Chlorocebus sabaeus AKAP8L, A-kinase anchoring protein 8 like

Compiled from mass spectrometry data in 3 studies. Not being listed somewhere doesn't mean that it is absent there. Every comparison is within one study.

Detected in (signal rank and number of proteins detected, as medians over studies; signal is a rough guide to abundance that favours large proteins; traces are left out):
Vero E6 cells [#2700 of 6100 (1 study)]
Vero E6 cells (Chlorocebus sabaeus with Severe acute respiratory syndrome coronavirus 2) [#2600 of 5300 (2 studies, 2500 to 2700)]
COS-7 cells [#3500 of 7900 (1 study)]